## Rlc-a (Myosin regulatory light chain RLC-A) in Rattus norvegicus [P13832]

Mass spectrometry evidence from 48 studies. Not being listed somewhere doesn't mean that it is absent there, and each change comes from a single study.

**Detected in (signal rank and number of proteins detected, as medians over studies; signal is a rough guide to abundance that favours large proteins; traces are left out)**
glomerulus [#14 of 6200 (1 study)]
lung [#110 of 6400 (2 studies, 94 to 120)]
kidney tubules [#110 of 5900 (1 study)]
astrocytes [#100 of 2200 (2 studies, 96 to 110)]
spleen [#160 of 2600 (1 study)]
cardiac fibroblasts [#220 of 2800 (1 study)]
bone marrow mesenchymal stromal cells [#400 of 7300 (1 study)]
PC12 cells [#220 of 1900 (1 study)]
atrial cardiomyocytes [#360 of 4400 (1 study)]
primitive heart tube [#460 of 7100 (1 study)]
heart primordium [#480 of 7200 (1 study)]
ovary [#280 of 2400 (1 study)]
C6 cells [#160 of 770 (1 study)]
cerebral cortex [#360 of 3900 (1 study)]
periodontal ligament [#140 of 600 (1 study)]
kidney [#420 of 5100 (4 studies, 120 to 530)]
biotube graft [#290 of 1600 (1 study)]
NR8383 macrophages [#270 of 1300 (1 study)]
submandibular gland [#580 of 4700 (1 study)]
heart [#670 of 4200 (7 studies, 250 to 1900)]
NR8383 cells [#820 of 6000 (1 study)]
blood [#410 of 1400 (1 study)]
heart ventricle [#530 of 2100 (1 study)]
brain [#710 of 3400 (4 studies, 470 to 870)]
heart left ventricle [#700 of 3300 (2 studies, 530 to 880)]
cardiomyocyte-neuron co-culture [#610 of 2500 (1 study)]
primary hepatocytes [#580 of 2200 (1 study)]
liver [#640 of 2600 (7 studies, 190 to 2700)]
cardiomyocytes [#640 of 2200 (2 studies, 260 to 1000)]
RCS cells [#790 of 3400 (1 study)]
colon [#660 of 1800 (1 study)]
testis [#870 of 3000 (2 studies, 690 to 1000)]
skeletal muscle [#800 of 1700 (1 study)]
spinal cord [#2500 of 6700 (2 studies, 1000 to 4000)]
INS-1E cells [#3200 of 6300 (2 studies, 790 to 5500)]

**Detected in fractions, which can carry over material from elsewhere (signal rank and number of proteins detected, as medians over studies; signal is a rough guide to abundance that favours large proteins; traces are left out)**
PC12 cells, culture medium [#350 of 1900 (1 study)]
spermatids, manchette [#430 of 1700 (1 study)]
cultured neuronal cells, culture medium [#710 of 2900 (1 study)]
liver, microsomes [#1100 of 5400 (1 study)]
L6 myoblasts, membranes [#1700 of 6200 (1 study)]

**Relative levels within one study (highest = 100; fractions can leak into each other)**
lung 100, spleen 75, kidney 34, liver 22, down to testis 9
fractions of INS-1E cells: cytoplasm 100, nucleus 57, whole 31, membranes 6

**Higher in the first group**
heart tissue of rats | myocardial infarction vs sham operation, 15 days after operation | 2x (n=3)
heart tissue of rats | 15 days vs day of myocardial infarction, untreated | 1.7x (n=3)
hippocampus of 8.5-month-old male rats | NHE6 knockout vs wild type | 1.3x (n=7)

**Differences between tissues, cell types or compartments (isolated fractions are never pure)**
Rattus norvegicus | C6 glioma cells vs astrocytes | 1.7x lower (n=11)
Rattus norvegicus INS-1E cells | cytoplasm vs total lysate | 2.4x higher (n=3)
Rattus norvegicus INS-1E cells | membrane fraction vs total lysate | 6.1x lower (n=3)
Rattus norvegicus INS-1E cells | nucleus vs total lysate | 1.7x higher (n=3)
Rattus norvegicus | kidney vs lung | 2.7x lower (n=8, technical repeats)
Rattus norvegicus | tubules vs glomeruli, after ex vivo perifusion | 3.6x lower (n=3)